## Large ribosomal subunit protein eL43A (rpl4301) in Schizosaccharomyces pombe

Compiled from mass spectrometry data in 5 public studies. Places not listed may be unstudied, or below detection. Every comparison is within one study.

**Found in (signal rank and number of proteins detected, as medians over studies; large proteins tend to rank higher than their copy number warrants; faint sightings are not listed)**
cultured cells: rank 490 of 3000 (2 studies, 410 to 580)

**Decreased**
Schizosaccharomyces pombe whole-cell lysates; phosphate-free medium for 4 h vs before starvation: 1.5x
Schizosaccharomyces pombe whole-cell lysates; phosphate-free medium for 8 h vs before starvation: 2.5x
Schizosaccharomyces pombe whole-cell lysates; phosphate-free medium for 12 h vs before starvation: 3.4x
Schizosaccharomyces pombe whole-cell lysates; phosphate-free medium for 24 h vs before starvation: 3.8x
culture medium of Schizosaccharomyces pombe cells grown in defined synthetic medium for 12 h; phosphate starvation for 12 h vs phosphate-replete medium: 1.9x (n=3)

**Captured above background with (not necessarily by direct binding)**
anti-GFP pull-downs from fission yeast cells; Hap2-GFP pull-down vs untagged control: 2.4x (n=3)